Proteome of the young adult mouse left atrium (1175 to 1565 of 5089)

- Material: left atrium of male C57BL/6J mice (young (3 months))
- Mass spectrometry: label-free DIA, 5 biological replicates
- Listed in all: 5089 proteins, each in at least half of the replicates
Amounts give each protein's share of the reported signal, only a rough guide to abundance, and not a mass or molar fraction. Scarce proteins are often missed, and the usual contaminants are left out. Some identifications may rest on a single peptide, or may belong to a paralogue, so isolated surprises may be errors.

1175. Septin11 [54 ppm]
1176. Snx3 [53 ppm]
1177. Comtd1 [53 ppm]
1178. Mrpl28 [53 ppm]
1179. Mrpl22 [53 ppm]
1180. Lrpap1 [53 ppm]
1181. Manf [53 ppm]
1182. Sumo2 [53 ppm]
1183. Ddx19a [53 ppm]
1184. Stard10 [53 ppm]
1185. Dcakd [53 ppm]
1186. Serbp1 [52 ppm]
1187. Epb41l2 [52 ppm]
1188. Vtn [52 ppm]
1189. Pitpna [52 ppm]
1190. Mapk3 [52 ppm]
1191. Mrpl44 [52 ppm]
1192. Ganab [52 ppm]
1193. Tmem160 [52 ppm]
1194. Mylk [52 ppm]
1195. Plcd1 [52 ppm]
1196. Hspa4l [52 ppm]
1197. Lnpk [51 ppm]
1198. Coro1c [51 ppm]
1199. Ruvbl2 [51 ppm]
1200. Ywhaq [51 ppm]
1201. Agk [51 ppm]
1202. U2af1 [51 ppm]
1203. Abracl [51 ppm]
1204. Qki [51 ppm]
1205. Nup155 [51 ppm]
1206. Eif3j1/Eif3j2 [51 ppm]
1207. Nt5c2 [51 ppm]
1208. G3bp1 [51 ppm]
1209. Cdipt [51 ppm]
1210. Psmd6 [51 ppm]
1211. Hagh [51 ppm]
1212. Mfge8 [51 ppm]
1213. Cmpk2 [51 ppm]
1214. Nsf [51 ppm]
1215. Slc25a1 [51 ppm]
1216. Akr1e2 [50 ppm]
1217. Rpl3l [50 ppm]
1218. Nae1 [50 ppm]
1219. Hnrnph1 [50 ppm]
1220. Tars1 [50 ppm]
1221. Steap4 [50 ppm]
1222. Dysf [50 ppm]
1223. Trnt1 [50 ppm]
1224. Prpf19 [50 ppm]
1225. Abcb10 [50 ppm]
1226. Mgll [50 ppm]
1227. Vbp1 [50 ppm]
1228. Clic5 [50 ppm]
1229. Tpp2 [50 ppm]
1230. Isca1 [50 ppm]
1231. Hras [50 ppm]
1232. Mrpl4 [50 ppm]
1233. Mat2a [50 ppm]
1234. Gspt1 [50 ppm]
1235. Ncln [50 ppm]
1236. Rpn2 [50 ppm]
1237. Gfer [50 ppm]
1238. Aldh1a1 [49 ppm]
1239. Papln [49 ppm]
1240. Pcmt1 [49 ppm]
1241. Gpcpd1 [49 ppm]
1242. Cacna2d1 [49 ppm]
1243. Lbr [49 ppm]
1244. Prl8a9 [49 ppm]
1245. Sypl1 [49 ppm]
1246. Timm29 [49 ppm]
1247. Rpl28 [49 ppm]
1248. Col14a1 [49 ppm]
1249. Adh1 [49 ppm]
1250. Iqgap1 [49 ppm]
1251. Snu13 [49 ppm]
1252. Them4 [49 ppm]
1253. Tmed9 [49 ppm]
1254. Sbds [49 ppm]
1255. Cpne1 [49 ppm]
1256. Nudc [49 ppm]
1257. Ilf2 [49 ppm]
1258. Sirt5 [48 ppm]
1259. Mrpl58 [48 ppm]
1260. Rnpep [48 ppm]
1261. Gcat [48 ppm]
1262. Ppa1 [48 ppm]
1263. Psmb2 [48 ppm]
1264. Hsph1 [48 ppm]
1265. Dnm3 [48 ppm]
1266. Ace [48 ppm]
1267. Dek [48 ppm]
1268. Mrpl15 [48 ppm]
1269. Fah [48 ppm]
1270. Plpp3 [48 ppm]
1271. Sarnp [48 ppm]
1272. Clip1 [48 ppm]
1273. Glg1 [48 ppm]
1274. Spag9 [48 ppm]
1275. Ambp [47 ppm]
1276. Atp1b3 [47 ppm]
1277. Aldh1l2 [47 ppm]
1278. Txnrd2 [47 ppm]
1279. Fscn1 [47 ppm]
1280. Arpc5 [47 ppm]
1281. Ucp1 [47 ppm, found in 3 of 5]
1282. Cotl1 [47 ppm]
1283. Matr3 [47 ppm]
1284. Cfb [47 ppm]
1285. Appl1 [47 ppm]
1286. Tsg101 [47 ppm]
1287. Stom [46 ppm]
1288. Slc25a51 [46 ppm]
1289. Srrm1 [46 ppm]
1290. Lipe [46 ppm]
1291. Pam16 [46 ppm]
1292. Yes1 [46 ppm]
1293. Ipo7 [46 ppm]
1294. Vps36 [46 ppm]
1295. Col4a3 [46 ppm, found in 4 of 5]
1296. Copb2 [46 ppm]
1297. Clptm1 [46 ppm]
1298. Timmdc1 [46 ppm]
1299. Gsk3b [46 ppm]
1300. Eif3g [46 ppm]
1301. Agpat2 [46 ppm]
1302. Ppp3ca [46 ppm]
1303. Copb1 [46 ppm]
1304. Pals2 [45 ppm]
1305. Kpna6 [45 ppm]
1306. Pnpla8 [45 ppm]
1307. Twf2 [45 ppm]
1308. Erp29 [45 ppm]
1309. Osbpl1a [45 ppm]
1310. Ranbp1 [45 ppm]
1311. Anp32b [45 ppm]
1312. Pcyt1a [45 ppm]
1313. Smtn [45 ppm]
1314. Acsf3 [45 ppm]
1315. Syne1 [45 ppm]
1316. Aldh7a1 [45 ppm]
1317. Ruvbl1 [45 ppm]
1318. Septin8 [45 ppm]
1319. Hspa2 [45 ppm]
1320. Mthfd1 [45 ppm]
1321. Capg [45 ppm]
1322. Sh3bgr [44 ppm]
1323. Sntb2 [44 ppm]
1324. Safb [44 ppm]
1325. Nqo2 [44 ppm]
1326. Jakmip3 [44 ppm]
1327. Rpl27 [44 ppm]
1328. Ctps1 [44 ppm]
1329. Vps4a [44 ppm]
1330. Itih4 [44 ppm]
1331. Ago2 [44 ppm]
1332. Mesd [44 ppm]
1333. Nono [44 ppm]
1334. Acly [44 ppm]
1335. Septin9 [44 ppm]
1336. Add3 [44 ppm]
1337. Csnk1a1 [44 ppm]
1338. Ppp1r12a [44 ppm]
1339. Nlrx1 [44 ppm]
1340. Ctsb [43 ppm]
1341. Derl1 [43 ppm]
1342. Prmt1 [43 ppm]
1343. Asah1 [43 ppm]
1344. Npepl1 [43 ppm]
1345. Arhgap1 [43 ppm]
1346. Snx5 [43 ppm]
1347. Chchd7 [43 ppm]
1348. Eif3h [43 ppm]
1349. Ube3a [43 ppm]
1350. Afm [43 ppm]
1351. Fsd2 [43 ppm]
1352. Cobll1 [43 ppm]
1353. Ppil1 [43 ppm]
1354. Psmd2 [43 ppm]
1355. Limch1 [43 ppm]
1356. Nedd8 [43 ppm]
1357. Gss [43 ppm]
1358. Farsb [43 ppm]
1359. P03987 Ig gamma-3 chain C region [43 ppm]
1360. Uggt1 [42 ppm]
1361. Cenpv [42 ppm]
1362. Naa15 [42 ppm]
1363. Sars1 [42 ppm]
1364. Atp6v1a [42 ppm]
1365. Prkaca [42 ppm]
1366. Rhot2 [42 ppm]
1367. Sun2 [42 ppm]
1368. Copg1 [42 ppm]
1369. Bcs1l [42 ppm]
1370. Yars1 [42 ppm]
1371. Pdia4 [42 ppm]
1372. Inpp5a [42 ppm]
1373. Nit2 [42 ppm]
1374. Fahd1 [42 ppm]
1375. Scrn2 [42 ppm]
1376. Nploc4 [42 ppm]
1377. Hsd17b11 [42 ppm]
1378. Bag3 [41 ppm]
1379. Mapre2 [41 ppm]
1380. Acaca [41 ppm]
1381. Ltbp4 [41 ppm]
1382. Tecr [41 ppm]
1383. Coq10b [41 ppm]
1384. Osbp [41 ppm]
1385. Efemp1 [41 ppm]
1386. Mrpl43 [41 ppm]
1387. Rps27l [41 ppm]
1388. Eif2a [41 ppm]
1389. Tmem256 [41 ppm, found in 4 of 5]
1390. Mterf2 [41 ppm]
1391. Arf6 [41 ppm]
1392. Rbm8a [41 ppm]
1393. Bcl2l13 [41 ppm]
1394. Gimap4 [41 ppm]
1395. Cfi [41 ppm]
1396. Klhl40 [41 ppm]
1397. Eif2s2 [41 ppm]
1398. Eif4g2 [41 ppm]
1399. Clint1 [41 ppm]
1400. As3mt [41 ppm]
1401. Coro1b [41 ppm]
1402. Cmc1 [41 ppm]
1403. Mrpl11 [40 ppm]
1404. Lamtor2 [40 ppm]
1405. Hmgn5 [40 ppm]
1406. Sh3glb1 [40 ppm]
1407. Clec3b [40 ppm]
1408. Trappc6b [40 ppm]
1409. Clpb [40 ppm]
1410. Ctnnb1 [40 ppm]
1411. Ppcs [40 ppm]
1412. Itih2 [40 ppm]
1413. Fmo2 [40 ppm]
1414. Atpaf2 [40 ppm]
1415. F11r [40 ppm]
1416. Gbp2 [40 ppm]
1417. Nadk2 [40 ppm]
1418. Mrps9 [40 ppm]
1419. Synpo2 [40 ppm]
1420. Cops2 [40 ppm]
1421. Ctnnd1 [40 ppm]
1422. Prep [40 ppm]
1423. Pnpo [40 ppm]
1424. Ppp1cc [40 ppm]
1425. Ca14 [40 ppm]
1426. Arl3 [40 ppm]
1427. Mars1 [40 ppm]
1428. Cul2 [40 ppm]
1429. Kank2 [40 ppm]
1430. Coro1a [40 ppm]
1431. Tars2 [40 ppm]
1432. Mcur1 [40 ppm]
1433. Pdcd10 [40 ppm]
1434. Gstt1 [40 ppm]
1435. Dsg2 [40 ppm]
1436. Lcp1 [40 ppm]
1437. U2af2 [39 ppm]
1438. Upf1 [39 ppm]
1439. Stxbp1 [39 ppm]
1440. Pepd [39 ppm]
1441. Stx4 [39 ppm]
1442. Lims2 [39 ppm]
1443. Cyth1 [39 ppm]
1444. Fetub [39 ppm]
1445. Tubb2a [39 ppm]
1446. Srp54 [39 ppm]
1447. Trip10 [39 ppm]
1448. Xpnpep3 [39 ppm]
1449. Eif4a3 [39 ppm]
1450. Tfrc [39 ppm]
1451. Tial1 [39 ppm]
1452. Cutc [39 ppm]
1453. Mrpl17 [39 ppm]
1454. Htra2 [39 ppm]
1455. H2-D1 [39 ppm]
1456. Nme3 [39 ppm]
1457. Ca1 [39 ppm]
1458. Tmx3 [39 ppm]
1459. Cxadr [39 ppm]
1460. Snrpa1 [39 ppm]
1461. Vcan [38 ppm]
1462. Supv3l1 [38 ppm]
1463. Abcf1 [38 ppm]
1464. Mrpl10 [38 ppm]
1465. Popdc2 [38 ppm]
1466. Habp2 [38 ppm]
1467. Icam2 [38 ppm]
1468. Tmem33 [38 ppm]
1469. Ablim2 [38 ppm]
1470. Akap1 [38 ppm]
1471. Pgm3 [38 ppm]
1472. Wbp2 [38 ppm]
1473. Plekha7 [38 ppm]
1474. Prkag1 [38 ppm]
1475. Xpo1 [38 ppm]
1476. Naalad2 [38 ppm]
1477. Dlg1 [38 ppm]
1478. Atp2b1 [38 ppm]
1479. Gng12 [38 ppm]
1480. Tm9sf3 [38 ppm]
1481. Cnn2 [38 ppm]
1482. Lrrc10 [38 ppm]
1483. Esyt1 [38 ppm]
1484. Spg7 [38 ppm]
1485. Mrps15 [38 ppm]
1486. P01644 Ig kappa chain V-V region HP R16.7 [38 ppm]
1487. Ppm1k [38 ppm]
1488. Nt5dc3 [38 ppm]
1489. Hnrnpf [38 ppm]
1490. Fam98b [38 ppm]
1491. Fars2 [37 ppm]
1492. Nhlrc2 [37 ppm]
1493. Apeh [37 ppm]
1494. L3hypdh [37 ppm]
1495. Irgm1 [37 ppm]
1496. Psmd13 [37 ppm]
1497. Uso1 [37 ppm]
1498. Aldh3a2 [37 ppm]
1499. Stat1 [37 ppm]
1500. Stx7 [37 ppm]
1501. Iscu [37 ppm]
1502. Atp6v0a1 [37 ppm]
1503. Mrc1 [37 ppm]
1504. Sbk2 [37 ppm]
1505. Mrps5 [37 ppm]
1506. Bub3 [37 ppm]
1507. Tbcb [37 ppm]
1508. Mrps22 [37 ppm]
1509. Ktn1 [37 ppm]
1510. Rpl32 [37 ppm]
1511. Cpox [36 ppm]
1512. Cttn [36 ppm]
1513. Comt [36 ppm]
1514. Mrpl49 [36 ppm]
1515. Mrpl37 [36 ppm]
1516. Lrp1 [36 ppm]
1517. Btf3 [36 ppm]
1518. Ppm1a [36 ppm]
1519. Mat2b [36 ppm]
1520. Pank4 [36 ppm]
1521. Vps29 [36 ppm]
1522. Atp5if1 [36 ppm]
1523. Rraga [36 ppm]
1524. Usp9x [36 ppm]
1525. Mrps28 [36 ppm]
1526. Efhd2 [36 ppm]
1527. Mtx2 [36 ppm]
1528. Rpl31 [36 ppm]
1529. Pebp1 [36 ppm]
1530. Ecpas [36 ppm]
1531. Fam98a [36 ppm]
1532. Urod [36 ppm]
1533. Bzw1 [36 ppm]
1534. Trappc5 [36 ppm]
1535. Srp68 [36 ppm]
1536. Arhgef7 [36 ppm]
1537. Mcam [36 ppm]
1538. Ttr [36 ppm]
1539. Sar1a [36 ppm]
1540. Crkl [36 ppm]
1541. P4hb [36 ppm]
1542. Map2k1 [36 ppm]
1543. Nudt6 [36 ppm]
1544. Mrpl3 [35 ppm]
1545. Palmd [35 ppm]
1546. Card19 [35 ppm]
1547. Eif3m [35 ppm]
1548. Col12a1 [35 ppm]
1549. Plaa [35 ppm]
1550. Mars2 [35 ppm]
1551. Krt8 [35 ppm]
1552. Lmcd1 [35 ppm]
1553. Rrbp1 [35 ppm]
1554. Cpne3 [35 ppm]
1555. Mapk14 [35 ppm]
1556. Arl1 [35 ppm]
1557. Phospho1 [35 ppm]
1558. Aars1 [35 ppm]
1559. Coa7 [35 ppm]
1560. Myzap [35 ppm]
1561. Dhdh [35 ppm]
1562. Oxnad1 [35 ppm]
1563. Nudt2 [35 ppm]
1564. Set [35 ppm, found in 4 of 5]
1565. Caprin1 [35 ppm]